## Mus musculus UBX domain-containing protein 4 (Ubxn4)

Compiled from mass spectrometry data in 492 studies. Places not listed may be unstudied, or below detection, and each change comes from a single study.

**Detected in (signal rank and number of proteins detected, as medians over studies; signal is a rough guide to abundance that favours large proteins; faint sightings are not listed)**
  pancreatic cancer cells | #330 of 7100 (1 study)
  mast cells | #480 of 6600 (1 study)
  cortical GFP-negative cells | #580 of 4700 (1 study)
  Pfa1 cells | #670 of 4100 (1 study)
  late 1-cell embryo | #940 of 5200 (2 studies, 930 to 950)
  late 2-cell embryo | #970 of 5200 (2 studies, 950 to 990)
  morula | #910 of 4300 (2 studies, 310 to 1500)
  cortical astrocytes | #1200 of 6500 (1 study)
  GT1-7 cells | #880 of 3700 (1 study)
  liver-recruited macrophages | #1000 of 4600 (1 study)
  MII oocytes | #920 of 3800 (4 studies, 350 to 1200)
  4-cell embryo | #900 of 3600 (2 studies, 760 to 1000)
  KP-1 cells | #920 of 3600 (1 study)
  B16 cells | #1100 of 5600 (1 study)
  primary myoblasts | #1200 of 5000 (2 studies, 950 to 1400)
  full-grown oocytes | #940 of 3200 (2 studies, 800 to 1100)
  KPK cells | #1000 of 3700 (1 study)
  round spermatids | #1400 of 6100 (2 studies, 960 to 1800)
  spinal cord stem cell cultures | #1300 of 4900 (1 study)
  2-cell embryo | #890 of 2200 (1 study)
  macrophages | #1400 of 5500 (2 studies)
  MIN6 cells | #1700 of 8300 (1 study)
  calvarial osteoblasts | #1300 of 4800 (1 study)
  oocytes | #980 of 2600 (6 studies, 320 to 1900)
  lens | #1100 of 3200 (1 study)
  N9 microglia | #1500 of 6300 (1 study)
  pancreas | #1600 of 7000 (3 studies, 1500 to 1800)
  1-cell embryo | #870 of 2000 (2 studies, 680 to 1100)
  induced regulatory T cells | #1200 of 3800 (1 study)
  spinal cord neural stem cells | #1500 of 5400 (1 study)
  gastric epithelial cells | #1300 of 4400 (1 study)
  oocytes and preimplantation embryos | #1000 of 2600 (1 study)
  8-cell embryo | #1300 of 3900 (2 studies, 1200 to 1300)
  BV-2 cells | #1600 of 6200 (3 studies, 1600 to 2300)
  pancreatic islets | #1600 of 5900 (5 studies, 1500 to 2300)
  spermatocytes | #1800 of 7000 (1 study)
  muscle stem cells | #1800 of 6900 (1 study)
  tenocytes | #1700 of 6200 (1 study)
  blastocyst | #1600 of 5100 (2 studies, 1500 to 1700)
  MH22a cells | #1800 of 6300 (1 study)
  visceral adipose tissue | #2100 of 8700 (1 study)
  nucleus pulposus | #1500 of 4300 (1 study)
  testis | #1700 of 5500 (8 studies, middle half 1600 to 1900)
  lymph node fibroblastic reticular cells | #1200 of 2800 (1 study)
  glomerulus | #1900 of 6300 (3 studies, 1700 to 3200)
  Y1 cells | #1400 of 3400 (1 study)
  hematopoietic progenitor cells | #1900 of 6600 (1 study)
  naive CD4+ T cells | #1500 of 3800 (1 study)
  activated B cells | #2200 of 7800 (2 studies)
  Neuro-2a cells | #2100 of 6900 (3 studies, 1700 to 2400)
  osteoclasts | #1500 of 3400 (1 study)
  C2C12 myotubes | #1500 of 3800 (3 studies, 1300 to 2600)
  ileum | #2000 of 6100 (1 study)
  subcutaneous adipose tissue | #2300 of 8700 (1 study)
  NIH-3T3 cells | #1800 of 5300 (6 studies, 1400 to 2700)
  ML-1 cells | #2100 of 7000 (1 study)
  proximal colon | #2000 of 5900 (1 study)
  metaphase II oocytes | #1000 of 1600 (1 study)
  Paneth cells (Mus musculus with Salmonella enterica) | #1700 of 4600 (1 study)
  pulmonary artery smooth muscle cells | #1200 of 2200 (1 study)
  liver | #1900 of 5200 (72 studies, middle half 1600 to 2400)
  fibroblasts | #2100 of 6400 (2 studies, 2100 to 2200)
  mini-oocytes | #2100 of 6000 (1 study)
  pericytes | #1900 of 5000 (1 study)
  primary hepatocytes | #1900 of 4900 (2 studies, 1800 to 1900)
  bEnd.3 cells | #2000 of 5300 (2 studies)
  distal colon | #2100 of 6000 (1 study)
  IMG microglial cells | #2400 of 7700 (2 studies, 2300 to 2500)
  T cells | #2200 of 6100 (3 studies, 1700 to 3600)
  LLC cells | #2000 of 5500 (1 study)
  lymph node T cells | #2300 of 7000 (1 study)
  mixed forebrain culture | #1600 of 3300 (1 study)
  splenic red pulp macrophages | #2200 of 6400 (1 study)
  J774A.1 cells | #2200 of 5900 (1 study)
  cultured microglia | #2400 of 7000 (1 study)
  MutuDC cells | #2300 of 6400 (1 study)
  Paneth cells | #2000 of 4600 (1 study)
  Hoxb8-derived neutrophils | #1800 of 3900 (1 study)
  dorsal root ganglion | #2600 of 7900 (3 studies, 2300 to 3000)
  brain endothelial cells | #1900 of 4300 (5 studies, 1200 to 3000)
  colon epithelial cells | #2000 of 4700 (5 studies, 1300 to 4500)
  NCU10K cells | #1700 of 3600 (1 study)
  Hoxb8-derived macrophages | #2100 of 5100 (2 studies)
  embryonic fibroblasts | #2200 of 5500 (23 studies, middle half 1700 to 2700)
  Th17 cells | #2000 of 4600 (2 studies, 1900 to 2100)
  heart | #1900 of 4300 (16 studies, middle half 1500 to 2800)
  small intestine epithelium | #1900 of 4200 (2 studies, 1600 to 2200)
  reticulocytes | #1300 of 2000 (1 study)
  embryonic cerebral cortex | #2400 of 6200 (2 studies, 2300 to 2400)
  superior mesenteric artery | #1500 of 2400 (1 study)
  MEF cells | #2200 of 5100 (1 study)
  immortalized macrophages | #1800 of 3400 (2 studies, 730 to 2800)
  C2C12 cells | #2600 of 7200 (1 study)
  immortalized bone marrow-derived macrophages | #2200 of 5100 (3 studies, 880 to 2700)
  colon epithelium (Mus musculus with Citrobacter rodentium) | #2400 of 6300 (1 study)
  kidney | #2400 of 6200 (12 studies, middle half 2100 to 3100)
  NSC-34 cells | #2400 of 6300 (1 study)
  brown adipose tissue | #2400 of 6000 (5 studies, 1700 to 3200)
  subcutaneous white adipose tissue | #2500 of 6900 (2 studies, 2300 to 2800)
  activated CD4+ T cells | #2100 of 4600 (2 studies, 1700 to 2500)
  retina | #2200 of 5300 (8 studies, middle half 2100 to 2400)
  peritoneal macrophages | #2600 of 6800 (1 study)
  diaphragm | #2500 of 6100 (1 study)
  cecum | #2000 of 4200 (1 study)
  neural stem cells | #2600 of 6500 (2 studies, 2300 to 2800)
  heart left ventricle | #2200 of 4700 (2 studies, 1700 to 2700)
  blood progenitor cells | #2900 of 8300 (1 study)
  blood basophils | #1900 of 3700 (1 study)
  hepatocytes | #2000 of 3900 (5 studies, 1100 to 2800)
  Pfa1 embryonic fibroblasts | #1700 of 2800 (1 study)
  skin fibroblasts | #2400 of 5400 (1 study)
  Hoxb8 progenitor cells | #2200 of 4800 (1 study)
  bone marrow neutrophils | #1900 of 3400 (1 study)
  intestinal epithelial cells | #2800 of 7300 (1 study)
  circle of Willis | #2000 of 4000 (1 study)
  hepatoma cells | #3000 of 8600 (1 study)
  liver sinusoidal endothelial cells | #2600 of 6500 (1 study)
  lung fibroblasts | #2800 of 7100 (1 study)
  CD8+ T cells | #2700 of 6600 (13 studies, middle half 2100 to 3300)
  gonadal white adipocytes | #2900 of 7600 (1 study)
  embryo | #2400 of 5400 (2 studies, 1900 to 2900)
  lung tumor | #2400 of 5000 (2 studies, 1600 to 3100)
  embryo head | #2900 of 7400 (1 study)
  RAW264.7 cells | #2400 of 5300 (3 studies, 1900 to 2800)
  bone marrow monocytes | #2200 of 4100 (1 study)
  MPC3 cells | #1700 of 2500 (1 study)
  aorta | #2400 of 4800 (1 study)
  spermatogonia | #2600 of 5900 (2 studies, 2300 to 3000)
  LM3 cells | #2600 of 5800 (1 study)
  small cell lung cancer cells | #2600 of 5700 (1 study)
  AML12 cells | #2200 of 4100 (3 studies, 1300 to 2500)
  forebrain | #3000 of 7600 (1 study)
  thoracic aorta | #3100 of 7900 (1 study)
  prefrontal cortex | #2600 of 5700 (2 studies, 1400 to 3800)
  RAW264.7 cells (Mus musculus with Streptococcus suis) | #1800 of 2800 (1 study)
  lineage-negative bone marrow cells | #2200 of 4000 (1 study)
  mIMCD-3 cells | #2400 of 4700 (1 study)
  bone marrow-derived macrophages | #2800 of 6200 (7 studies, 1300 to 4400)
  paw skin | #3000 of 6900 (2 studies, 2600 to 3300)
  gastruloids | #2500 of 5000 (1 study)
  lung neutrophils | #2300 of 4200 (1 study)
  spleen | #3300 of 8200 (6 studies, 2600 to 4900)
  CD4+ T cells | #3000 of 7100 (6 studies, 2800 to 3200)
  cerebral cortex | #2900 of 6300 (5 studies, 2400 to 3300)
  cerebellum | #2800 of 6200 (2 studies, 2800 to 2900)
  CLU177 cells | #2300 of 4100 (1 study)
  glomerular endothelial cells | #2300 of 4000 (1 study)
  thymus | #3200 of 7900 (2 studies, 2800 to 3700)
  natural killer cells | #2500 of 4600 (2 studies, 1900 to 3000)
  sperm | #2400 of 4200 (3 studies, 1600 to 2900)
  sublingual gland | #2300 of 3900 (1 study)
  alveolar macrophages | #2300 of 4000 (1 study)
  bone marrow pro/pre-B cells | #2400 of 4200 (1 study)
  kidney glomerulus | #3500 of 8800 (1 study)
  soleus muscle | #2600 of 5000 (3 studies, 2300 to 3400)
  E0771 cells | #2900 of 6000 (1 study)
  naive CD8+ T cells | #2600 of 4700 (2 studies, 2300 to 2900)
  Ba/F3 cells | #2800 of 5700 (1 study)
  microglia | #2900 of 6000 (9 studies, middle half 2400 to 3200)
  B16-F10 cells | #3200 of 7400 (1 study)
  liver endothelial cells | #2400 of 4100 (1 study)
  synovial fluid cells | #2100 of 3100 (1 study)
  sciatic nerve | #3100 of 6700 (4 studies, 2000 to 3900)
  intestine | #3300 of 7600 (3 studies, 1700 to 4300)
  intestinal organoids | #2800 of 5300 (2 studies)
  pluripotent stem cells | #3200 of 7000 (1 study)
  embryonic stem cells | #2800 of 5300 (20 studies, middle half 2400 to 3300)
  spinal cord macrophages | #3600 of 8400 (1 study)
  lung | #3100 of 6300 (12 studies, middle half 2600 to 3400)
  cancer-associated fibroblasts | #2900 of 5500 (1 study)
  cortical neurons | #3000 of 5800 (4 studies, 1700 to 3500)
  corpus callosum | #2800 of 5100 (2 studies, 2300 to 3400)
  kidney medullary cells | #2600 of 4200 (1 study)
  gastrocnemius muscle | #2700 of 4700 (2 studies)
  forebrain excitatory neurons | #2700 of 4700 (1 study)
  left atrium | #2900 of 5300 (2 studies, 2800 to 3000)
  colon | #3800 of 8800 (3 studies, 2700 to 4000)
  epididymal white adipose tissue | #3000 of 5500 (4 studies, 2700 to 3400)
  BMA3.1A7 cells | #3000 of 5500 (1 study)
  fetal liver HSPCs | #2300 of 3300 (1 study)
  skeletal muscle | #2700 of 4600 (5 studies, 1200 to 4300)
  submandibular gland | #2500 of 3900 (1 study)
  dentate gyrus | #2800 of 4700 (1 study)
  AML cells | #3000 of 5600 (1 study)
  podocytes | #3500 of 7400 (1 study)
  cortico-hippocampal neurons | #2500 of 3800 (1 study)
  hippocampal neurons | #3500 of 7300 (2 studies, 2700 to 4300)
  striatum | #3100 of 5700 (5 studies, 2100 to 3700)
  mesangial cells | #2400 of 3500 (1 study)
  Hepa 1-6 cells | #3200 of 6100 (2 studies, 1600 to 4800)
  B cells | #3200 of 6000 (3 studies, 2400 to 3400)
  lung adenocarcinoma cells | #3100 of 5500 (1 study)
  left ventricle | #2900 of 4800 (3 studies, 2600 to 2900)
  brain | #3200 of 6100 (19 studies, middle half 2500 to 4000)
  cytotoxic T cells | #3400 of 6600 (5 studies, 3100 to 3700)
  olfactory bulb | #2500 of 3600 (1 study)
  right atrium | #3100 of 5500 (2 studies, 3100 to 3200)
  pancreatic epithelial cells | #3100 of 5400 (1 study)
  γδT17 cells | #3300 of 6100 (1 study)
  blood myeloid cells | #3300 of 6000 (1 study)
  preCFU-E bone marrow progenitors | #2800 of 4400 (1 study)
  ovary | #3800 of 7900 (1 study)
  spleen B cells | #3300 of 5900 (2 studies, 3100 to 3500)
  activated splenocytes | #3100 of 5000 (1 study)
  Th2 cells | #3700 of 7200 (2 studies, 3000 to 4400)
  thalamus | #4100 of 8800 (1 study)
  small intestine | #3700 of 6900 (1 study)
  hippocampus | #3400 of 5900 (12 studies, middle half 3000 to 3800)
  right ventricle | #3200 of 4900 (3 studies, 2600 to 3200)
  astrocytes | #3700 of 6800 (2 studies, 3200 to 4300)
  peritoneal mast cells | #3100 of 4700 (1 study)
  kidney tubules | #3500 of 6100 (2 studies, 3400 to 3600)
  CGR8 cells | #3600 of 6000 (1 study)
  anterior presomitic mesoderm | #4000 of 7500 (1 study)
  adipose tissue | #3700 of 6500 (1 study)
  primary neurons | #4400 of 9200 (1 study)
  peritoneal exudate cells | #3200 of 4700 (1 study)
  retinal progenitor cells | #3300 of 4700 (1 study)
  head | #3700 of 5800 (1 study)
  preosteoclasts | #3600 of 5600 (1 study)
  jejunum | #4000 of 6700 (2 studies, 2500 to 5600)
  nucleus accumbens | #3600 of 5400 (1 study)
  somites | #4300 of 7500 (1 study)
  posterior presomitic mesoderm | #4400 of 7400 (1 study)
  hypothalamus | #4400 of 7100 (2 studies, 4200 to 4500)
  femur | #4100 of 6200 (1 study)
  forearm bone | #4200 of 6400 (1 study)
  pelvis | #4100 of 6100 (1 study)
  cortex | #4400 of 6700 (1 study)
  stomach | #4900 of 7700 (3 studies, 3400 to 4900)
  glomeruli | #5800 of 9700 (1 study)
  mammary xenograft tumor (Homo sapiens with Mus musculus) | #5400 of 8100 (1 study)

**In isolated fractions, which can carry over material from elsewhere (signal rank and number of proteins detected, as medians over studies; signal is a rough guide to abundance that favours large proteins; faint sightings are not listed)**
  hippocampus, synaptic membranes | #430 of 2900 (1 study)
  bone marrow-derived dendritic cells, phagosomes | #390 of 2300 (1 study)
  prefrontal cortex, synaptic membranes | #480 of 3100 (1 study)
  cerebellum, synaptic membranes | #510 of 3000 (1 study)
  E0771 LM2 cells, plasma membrane | #640 of 3300 (1 study)
  blood plasma, extracellular vesicles | #450 of 1500 (1 study)
  striatum, synaptic membranes | #630 of 3000 (1 study)
  heart left ventricle, soluble fraction | #760 of 3800 (1 study)
  bone marrow, membranes | #1200 of 8500 (1 study)
  RAW264.7 cells, phagosomes | #740 of 2800 (1 study)
  GT1-7 cells, light organelle pellet | #860 of 3500 (1 study)
  GT1-7 cells, mitochondria | #880 of 3400 (1 study)
  hepatic stellate cells, membranes | #1000 of 3900 (1 study)
  small intestinal epithelial cells, membranes | #1300 of 6400 (1 study)
  MH-S cells, extracellular vesicles | #1100 of 4300 (1 study)
  mesothelial cells, membranes | #1500 of 6000 (1 study)
  gonadal white adipocytes, culture medium | #1600 of 6900 (1 study)
  striatum, synaptosomes | #1800 of 7800 (1 study)

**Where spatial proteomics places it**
  endoplasmic reticulum and golgi apparatus | E14TG2a cells
  endoplasmic reticulum | cortical neurons

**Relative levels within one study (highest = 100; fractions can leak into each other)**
  liver 100, kidney 53, brain 40
  BV-2 cells 100, cultured microglia 53, microglia 31
  liver 100, kidney 62, brain 43
  dorsal root ganglion 100, paw skin 65, dorsal spinal cord 61, sciatic nerve 48
  fractions of neural stem cells: nucleus 100, whole 60, cytosol 23

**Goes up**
  LPS + IL-4 stimulation vs naive — primary B cells from mouse lymph nodes, activated in culture — 1.6x (n=3)
  activated vs naive — primary B cells from mouse lymph nodes — 2.3x (n=3)
  LPS and IL-4 (24 h) vs naive — CD19+ B cells sorted from lymph nodes of adult C57BL/6 mice — 1.6x (n=3)
  CD3/CD28 activation for 48 h vs non-stimulated, empty vector — primary CD4+ T cells from mice transduced with an empty vector — 1.6x (n=4)
  8 weeks high-fat diet vs 8 weeks regular chow — epididymal visceral white adipose tissue of mice — 2.1x (n=5)
  COX10 knockout vs wild type — gastrocnemius muscle of adult male mice — 2.6x (n=3)
  cardiac-specific Cox10 knockout vs wild type — heart of young mice — 2x (n=5)
  day 4 neutrophils vs day 0 progenitors, control cells — neutrophils differentiated from mouse Hoxb8 cells for 4 days vs mouse Hoxb8 cell-derived progenitors, before differentiation — 1.5x (n=3)
  DEN-induced tumor vs nontumor tissue of DEN-treated mice — mitochondria isolated from liver of adult C3H/HeJ mice — 2.7x (n=9)
  hepatocyte-specific Atg7 knockout vs control — cytoplasmic fraction of livers from 3-month-old C57BL/6 mice — 2.1x
  hepatocyte Atg7 knockout with p62 S351A vs control — cytoplasmic fraction of livers from 3-month-old C57BL/6 mice — 1.9x
  LPS (100 ng/ml, 24 h) vs untrained — macrophages differentiated in culture from mouse Hoxb8 progenitors with M-CSF — 1.5x (n=4)
  CpG vs mock — MutuDC dendritic cell line from mouse — 1.6x (n=3)
  valinomycin vs vehicle — mouse NIH-3T3 fibroblasts — 2x (n=3)
  24 h 2D culture of primary hepatocytes vs whole liver — primary hepatocytes isolated from liver of adult male C57BL/6NTac mice and 2D-cultured vs liver of adult male C57BL/6NTac mice — 2.9x (n=8)
  ERK inhibitor (24 h) vs DMSO — primary myoblasts isolated from mouse gastrocnemius muscle and expanded in culture — 2.9x (n=3)
  IFN-γ activation vs resting — phagosomes isolated from RAW264.7 mouse macrophages — 1.8x (n=3)
  p300/CBP double knockout (day 5) vs wild type — tibialis anterior skeletal muscle of adult mice — 1.4x (n=3)
  cold (5 °C) vs thermoneutral (30 °C), 3 weeks — subcutaneous white adipose tissue of male C57BL/6J mice — 1.5x (n=5)

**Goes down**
  blastocyst vs full-grown oocyte — blastocysts from C57BL/6J female x PWK/PhJ male mice, cultured in vitro from 8-cell embryos vs full-grown oocytes of C57BL/6J female mice — 3.3x (n=2)
  day 3 vs day 0 of reprogramming, wild-type — mouse embryonic fibroblasts and early iPSC colonies during reprogramming with Yamanaka factors — 2.2x (n=3)
  day 3 vs day 0 of reprogramming, CYLD-deficient — mouse embryonic fibroblasts and early iPSC colonies during reprogramming with Yamanaka factors — 2x (n=3)
  Apc/Smad4 intestinal cancer cachexia vs wild-type littermates, males — liver of C57BL/6N-background mice — 1.4x (n=2)
  SEKI melanoma xenograft cachexia vs tumour-free controls, females — liver of BALB/c nude mice — 1.3x (n=2)
  p62 T352A knock-in vs p62 wild type, both with hepatocyte Atg7 knockout — cytoplasmic fraction of livers from 3-month-old C57BL/6 mice — 1.6x
  long-acting glucagon analogue vs vehicle, chow diet — liver of mice — 1.6x (n=4)
  4F mini-oocytes (day 21) vs in vivo fully grown oocytes — oocyte-like cells (mini-oocytes) induced in culture from mouse embryonic stem cells vs fully grown oocytes collected from ovaries of mice — 2.8x (n=3)
  8F mini-oocytes (day 21) vs in vivo fully grown oocytes — oocyte-like cells (mini-oocytes) induced in culture from mouse embryonic stem cells vs fully grown oocytes collected from ovaries of mice — 2.7x (n=3)

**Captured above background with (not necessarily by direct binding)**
  FZD4-BioID pull-down vs GFP-BioID pull-down — streptavidin pull-downs of V5-FZD4-BioID from mouse bEnd.3 brain endothelial cells vs streptavidin pull-downs of GFP-BioID from mouse bEnd.3 brain endothelial cells — quantified only in FZD4 bait (n=2)
  BMAL1 pull-down vs IgG control, ZT7 — chromatin immunoprecipitates from formaldehyde-crosslinked liver of C57BL/6N mice — quantified only in BMAL1 ZT7 (n=4)
  CLOCK pull-down vs IgG control, ZT7 — chromatin immunoprecipitates from formaldehyde-crosslinked liver of C57BL/6N mice — quantified only in CLOCK ZT7 (n=4)

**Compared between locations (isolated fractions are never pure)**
  brain capillary fraction vs whole brain lysate — Mus musculus — 1.8x higher (n=4)
  isolated brain endothelial cells vs full brain tissue — Mus musculus — 2.7x higher (n=4)
  GFP-positive interneurons vs GFP-negative cells, both sham — Mus musculus — 1.9x lower (n=6)
  dorsal spinal cord vs dorsal root ganglia — Mus musculus — 1.6x lower (n=6)
  kidney vs brain — Mus musculus — 1.4x higher (n=2)
  liver vs brain — Mus musculus — 2.5x higher (n=2)
  liver vs brain — Mus musculus — 2.3x higher (n=2)
  nucleus vs whole cell input — mouse neural stem cells — 1.6x higher (n=4)
  nucleus vs cytosol — mouse neural stem cells — 4.2x higher (n=4)
  pDC vs cDC1 — Mus musculus — 1.6x higher (n=4)
  pDC vs cDC2 — Mus musculus — 1.8x higher (n=4)
  TIS vs parental cell lysate — Mus musculus T-cell blasts — 7.4x higher (n=3)